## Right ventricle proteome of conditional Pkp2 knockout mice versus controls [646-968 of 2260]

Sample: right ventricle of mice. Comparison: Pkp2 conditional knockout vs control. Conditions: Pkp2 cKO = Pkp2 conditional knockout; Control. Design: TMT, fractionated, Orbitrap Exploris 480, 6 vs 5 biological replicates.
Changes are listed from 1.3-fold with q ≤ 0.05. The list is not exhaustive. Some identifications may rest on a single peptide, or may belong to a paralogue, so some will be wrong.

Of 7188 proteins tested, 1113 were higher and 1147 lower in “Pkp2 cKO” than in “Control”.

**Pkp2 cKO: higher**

| Gene | Factor | Replicates agreeing |
| --- | --- | --- |
| Fcgr3 | 1.7× | 6/6 |
| Tmod3 | 1.7× | 6/6 |
| Tagln2 | 1.7× | 6/6 |
| Creld2 | 1.7× | 6/6 |
| Cttn | 1.7× | 6/6 |
| Gins3 | 1.7× | 6/6 |
| Hsp90b1 | 1.7× | 6/6 |
| Tmem119 | 1.7× | 6/6 |
| Prim1 | 1.7× | 6/6 |
| Efhd2 | 1.7× | 6/6 |
| Pstpip2 | 1.7× | 6/6 |
| Sptlc2 | 1.7× | 6/6 |
| Tf | 1.6× | 6/6 |
| Aldh1a3 | 1.6× | 6/6 |
| Syncrip | 1.6× | 6/6 |
| Sh3gl1 | 1.6× | 6/6 |
| Lima1 | 1.6× | 6/6 |
| Gc | 1.6× | 6/6 |
| Mthfd2 | 1.6× | 6/6 |
| Sub1 | 1.6× | 6/6 |
| Nhp2 | 1.6× | 6/6 |
| Cndp2 | 1.6× | 6/6 |
| Anp32b | 1.6× | 6/6 |
| Hpx | 1.6× | 6/6 |
| Pnp | 1.6× | 6/6 |
| Sec61a1 | 1.6× | 6/6 |
| Col5a2 | 1.6× | 6/6 |
| P3h1 | 1.6× | 6/6 |
| Elmo1 | 1.6× | 6/6 |
| Pomp | 1.6× | 6/6 |
| Khdrbs1 | 1.6× | 6/6 |
| Septin2 | 1.6× | 6/6 |
| Fgb | 1.6× | 6/6 |
| Eif1a | 1.6× | 6/6 |
| C5 | 1.6× | 6/6 |
| Cdk14 | 1.6× | 6/6 |
| Arrb2 | 1.6× | 6/6 |
| Mug1 | 1.6× | 6/6 |
| Bcat1 | 1.6× | 6/6 |
| Coro1b | 1.6× | 6/6 |
| Sfn | 1.6× | 6/6 |
| Slc7a7 | 1.6× | 6/6 |
| Dlc1 | 1.6× | 6/6 |
| Bin2 | 1.6× | 6/6 |
| Ints1 | 1.6× | 6/6 |
| Abi1 | 1.6× | 6/6 |
| Mydgf | 1.6× | 6/6 |
| Tubb5 | 1.6× | 6/6 |
| Rps27 | 1.6× | 6/6 |
| Rin3 | 1.6× | 6/6 |
| Itga5 | 1.6× | 6/6 |
| Pdia6 | 1.6× | 6/6 |
| Lrrfip1 | 1.6× | 6/6 |
| Plb1 | 1.6× | 6/6 |
| Trps1 | 1.6× | 5/6 |
| Tdp1 | 1.6× | 6/6 |
| Snx6 | 1.6× | 6/6 |
| Pgd | 1.6× | 6/6 |
| Smap | 1.6× | 6/6 |
| Ywhaz | 1.6× | 6/6 |
| Dennd6a | 1.6× | 5/6 |
| Nup50 | 1.6× | 6/6 |
| Ppp2cb | 1.6× | 6/6 |
| Rasgrf1 | 1.6× | 6/6 |
| Fut11 | 1.6× | 6/6 |
| Plekhf2 | 1.6× | 6/6 |
| Uchl1 | 1.6× | 6/6 |
| Srsf10 | 1.6× | 6/6 |
| Fgg | 1.6× | 6/6 |
| Gtf2f2 | 1.6× | 6/6 |
| Sparc | 1.6× | 6/6 |
| Nipsnap3b | 1.6× | 6/6 |
| C1s1 | 1.6× | 6/6 |
| Gabpb2 | 1.6× | 6/6 |
| Serpinf1 | 1.6× | 6/6 |
| Tyrobp | 1.6× | 6/6 |
| Mcm2 | 1.6× | 6/6 |
| Gypa | 1.6× | 6/6 |
| Eif4e2 | 1.6× | 6/6 |
| Stmn2 | 1.6× | 6/6 |
| Eef1b | 1.6× | 6/6 |
| G6pdx | 1.6× | 6/6 |
| Snrpg | 1.6× | 6/6 |
| Gtf2e1 | 1.6× | 6/6 |
| C1qb | 1.6× | 6/6 |
| Zcchc24 | 1.6× | 6/6 |
| Snx9 | 1.6× | 6/6 |
| Rpl22 | 1.6× | 6/6 |
| Myo5a | 1.6× | 6/6 |
| Serping1 | 1.6× | 6/6 |
| Fga | 1.6× | 6/6 |
| Soat1 | 1.6× | 6/6 |
| Tgfb2 | 1.6× | 6/6 |
| Lgals1 | 1.6× | 6/6 |
| Slit2 | 1.6× | 6/6 |
| Man1a1 | 1.6× | 6/6 |
| Hvcn1 | 1.6× | 6/6 |
| Haus7 | 1.6× | 6/6 |
| Mrc2 | 1.6× | 6/6 |
| Fkbp2 | 1.6× | 6/6 |
| Tnfsf10 | 1.6× | 6/6 |
| Ssb | 1.6× | 6/6 |
| Ppwd1 | 1.6× | 6/6 |
| Bzw1 | 1.6× | 6/6 |
| P3h3 | 1.6× | 6/6 |
| Mvp | 1.6× | 6/6 |
| Grn | 1.6× | 6/6 |
| Diaph1 | 1.6× | 6/6 |
| H1-5 | 1.6× | 6/6 |
| Cfb | 1.6× | 6/6 |
| Fus | 1.6× | 6/6 |
| Ppp2r1b | 1.6× | 6/6 |
| Serpinh1 | 1.6× | 6/6 |
| Surf6 | 1.6× | 6/6 |
| Cd163 | 1.6× | 6/6 |
| Saa1 | 1.6× | 5/6 |
| Plek | 1.6× | 6/6 |
| Ranbp1 | 1.6× | 6/6 |
| Flii | 1.6× | 6/6 |
| Pno1 | 1.6× | 6/6 |
| C1qa | 1.6× | 6/6 |
| Plekho2 | 1.6× | 6/6 |
| Cfi | 1.6× | 6/6 |
| Alb | 1.6× | 6/6 |
| Rab23 | 1.6× | 6/6 |
| Synpo2l | 1.6× | 6/6 |
| Nme1 | 1.6× | 6/6 |
| Rps26 | 1.6× | 6/6 |
| Cyp51a1 | 1.6× | 6/6 |
| Nmt2 | 1.6× | 6/6 |
| Etv6 | 1.6× | 6/6 |
| Tln1 | 1.6× | 6/6 |
| Hsd17b12 | 1.6× | 6/6 |
| Taldo1 | 1.6× | 6/6 |
| Septin9 | 1.6× | 6/6 |
| Col1a1 | 1.6× | 6/6 |
| Supt16h | 1.6× | 6/6 |
| Olfml3 | 1.6× | 5/6 |
| F13a1 | 1.6× | 6/6 |
| Serpina1b | 1.6× | 6/6 |
| Il1rn | 1.6× | 6/6 |
| Cfdp1 | 1.6× | 6/6 |
| Eif6 | 1.6× | 6/6 |
| Med22 | 1.6× | 6/6 |
| Pxn | 1.6× | 6/6 |
| Ptk2b | 1.6× | 6/6 |
| Bub3 | 1.6× | 6/6 |
| Itgam | 1.6× | 6/6 |
| Gla | 1.6× | 6/6 |
| Idi1 | 1.6× | 6/6 |
| Snx5 | 1.6× | 6/6 |
| Hnrnpul2 | 1.5× | 6/6 |
| Rhoa | 1.5× | 5/6 |
| Dnajb11 | 1.5× | 6/6 |
| Ahsg | 1.5× | 6/6 |
| Pdgfra | 1.5× | 6/6 |
| Fetub | 1.5× | 6/6 |
| Rrm2 | 1.5× | 6/6 |
| Wdr41 | 1.5× | 6/6 |
| Cthrc1 | 1.5× | 6/6 |
| Eny2 | 1.5× | 6/6 |

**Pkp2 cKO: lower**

| Symbol | Factor | Replicates agreeing |
| --- | --- | --- |
| Rpia | 1.6× | 6/6 |
| Q8VE95 | 1.6× | 6/6 |
| Pygm | 1.6× | 6/6 |
| Rfc1 | 1.6× | 6/6 |
| Atp5f1b | 1.6× | 6/6 |
| Afg1l | 1.6× | 6/6 |
| Ppp3cc | 1.6× | 6/6 |
| Ckm | 1.6× | 6/6 |
| Micos13 | 1.6× | 6/6 |
| Fgd5 | 1.6× | 6/6 |
| Slc25a20 | 1.6× | 6/6 |
| Vdac1 | 1.6× | 6/6 |
| Sema4b | 1.6× | 6/6 |
| Hint2 | 1.6× | 6/6 |
| Phpt1 | 1.6× | 6/6 |
| Rpusd4 | 1.6× | 6/6 |
| Uqcrq | 1.6× | 6/6 |
| Gatc | 1.6× | 6/6 |
| Mylk3 | 1.6× | 6/6 |
| Kirrel1 | 1.6× | 6/6 |
| Ccdc13 | 1.6× | 6/6 |
| Coq9 | 1.6× | 6/6 |
| Acadl | 1.6× | 6/6 |
| Ceacam1 | 1.6× | 6/6 |
| Atp5me | 1.6× | 6/6 |
| Dmac1 | 1.6× | 6/6 |
| Osgepl1 | 1.6× | 6/6 |
| Pdpr | 1.6× | 6/6 |
| Cacna1c | 1.6× | 6/6 |
| Uqcrh | 1.6× | 6/6 |
| Sv2c | 1.6× | 6/6 |
| Ufsp1 | 1.6× | 6/6 |
| Kcnj5 | 1.6× | 6/6 |
| Mpc2 | 1.6× | 6/6 |
| Dusp28 | 1.6× | 5/6 |
| Mpc1 | 1.6× | 6/6 |
| Ldhd | 1.6× | 6/6 |
| Ndufa4 | 1.6× | 6/6 |
| Plpp7 | 1.6× | 6/6 |
| Ung | 1.6× | 6/6 |
| Acox1 | 1.6× | 6/6 |
| Mrpl20 | 1.6× | 6/6 |
| Bckdk | 1.6× | 6/6 |
| Dld | 1.6× | 6/6 |
| Acyp2 | 1.6× | 6/6 |
| Hibadh | 1.6× | 6/6 |
| Eno2 | 1.6× | 6/6 |
| Slc25a13 | 1.6× | 6/6 |
| Me3 | 1.6× | 6/6 |
| Gigyf1 | 1.6× | 6/6 |
| Gatd3 | 1.6× | 6/6 |
| Emp2 | 1.6× | 6/6 |
| Akap5 | 1.6× | 5/6 |
| Hacd2 | 1.6× | 6/6 |
| Nt5c1a | 1.6× | 6/6 |
| Acad8 | 1.6× | 6/6 |
| Mrpl16 | 1.6× | 6/6 |
| Slc2a4 | 1.6× | 6/6 |
| Aldh5a1 | 1.6× | 6/6 |
| Phka1 | 1.6× | 6/6 |
| Tmem126b | 1.6× | 6/6 |
| Mcee | 1.6× | 6/6 |
| Dph3 | 1.6× | 6/6 |
| Ddx41 | 1.6× | 6/6 |
| Sucla2 | 1.6× | 6/6 |
| Ngrn | 1.6× | 6/6 |
| Dnajc4 | 1.6× | 6/6 |
| Antkmt | 1.6× | 6/6 |
| Atp5po | 1.6× | 6/6 |
| Ndufb11 | 1.6× | 6/6 |
| Atp5f1c | 1.6× | 6/6 |
| Cox7a2l | 1.6× | 6/6 |
| Chchd5 | 1.6× | 6/6 |
| Mpped2 | 1.6× | 6/6 |
| Pdcd11 | 1.6× | 6/6 |
| Chchd6 | 1.6× | 6/6 |
| Actr3b | 1.6× | 6/6 |
| Tomm40l | 1.6× | 6/6 |
| Coq5 | 1.6× | 6/6 |
| Pdhx | 1.6× | 6/6 |
| Mdh2 | 1.6× | 6/6 |
| Wsb2 | 1.6× | 6/6 |
| Mrps17 | 1.6× | 6/6 |
| Ccs | 1.6× | 6/6 |
| Gfm2 | 1.6× | 6/6 |
| A2ml1 | 1.6× | 6/6 |
| Idh3a | 1.6× | 6/6 |
| Prkd2 | 1.6× | 6/6 |
| Sdhb | 1.6× | 6/6 |
| Oxct1 | 1.6× | 6/6 |
| Nubpl | 1.6× | 6/6 |
| Dnajc11 | 1.6× | 6/6 |
| Rbm12b1 | 1.6× | 6/6 |
| Cars2 | 1.6× | 6/6 |
| Pm20d2 | 1.6× | 6/6 |
| Crip2 | 1.6× | 6/6 |
| Prpf39 | 1.6× | 6/6 |
| Pcca | 1.6× | 6/6 |
| Nmnat3 | 1.6× | 6/6 |
| Acy3 | 1.6× | 6/6 |
| Eci1 | 1.6× | 6/6 |
| Nipsnap2 | 1.6× | 6/6 |
| Cmya5 | 1.6× | 6/6 |
| Ndufb7 | 1.6× | 6/6 |
| Pfkm | 1.6× | 6/6 |
| Psd | 1.6× | 6/6 |
| Col6a6 | 1.6× | 6/6 |
| Ak4 | 1.6× | 6/6 |
| Dhps | 1.6× | 6/6 |
| Rmdn1 | 1.6× | 6/6 |
| Mrps24 | 1.6× | 6/6 |
| Abhd11 | 1.6× | 6/6 |
| Dpyd | 1.6× | 6/6 |
| Hnmt | 1.6× | 6/6 |
| Mrps23 | 1.6× | 6/6 |
| Oplah | 1.6× | 6/6 |
| Gstm1 | 1.6× | 6/6 |
| Setd6 | 1.6× | 6/6 |
| Epb41l5 | 1.6× | 6/6 |
| Cdip1 | 1.6× | 6/6 |
| Inmt | 1.6× | 6/6 |
| Sspn | 1.6× | 6/6 |
| Auh | 1.6× | 6/6 |
| Idh2 | 1.6× | 6/6 |
| Cav3 | 1.6× | 5/6 |
| Atp2a2 | 1.6× | 6/6 |
| Chpt1 | 1.6× | 5/6 |
| Gcdh | 1.6× | 6/6 |
| Emc10 | 1.6× | 6/6 |
| Bzw2 | 1.6× | 6/6 |
| Jph1 | 1.6× | 6/6 |
| Atp5mf | 1.6× | 6/6 |
| Tmbim1 | 1.6× | 6/6 |
| Tdp2 | 1.6× | 6/6 |
| Ino80 | 1.6× | 5/6 |
| Marchf5 | 1.6× | 6/6 |
| Tfam | 1.6× | 6/6 |
| Tcea3 | 1.6× | 6/6 |
| Slc30a9 | 1.5× | 6/6 |
| Aco2 | 1.5× | 6/6 |
| Tollip | 1.5× | 6/6 |
| Afg3l1 | 1.5× | 6/6 |
| Pter | 1.5× | 6/6 |
| Atad1 | 1.5× | 6/6 |
| Akr1b1 | 1.5× | 6/6 |
| Dync2li1 | 1.5× | 6/6 |
| Lyrm9 | 1.5× | 6/6 |
| Cox20 | 1.5× | 6/6 |
| Asrgl1 | 1.5× | 6/6 |
| Atg4b | 1.5× | 6/6 |
| Hadh | 1.5× | 6/6 |
| Abcd3 | 1.5× | 6/6 |
| Ech1 | 1.5× | 6/6 |
| Map7 | 1.5× | 6/6 |
| Phkg1 | 1.5× | 6/6 |
| Decr1 | 1.5× | 6/6 |
| Amotl2 | 1.5× | 6/6 |
| Taf7 | 1.5× | 6/6 |
| Them6 | 1.5× | 6/6 |
| Suclg1 | 1.5× | 6/6 |
| Acadsb | 1.5× | 6/6 |
| Pdcl | 1.5× | 6/6 |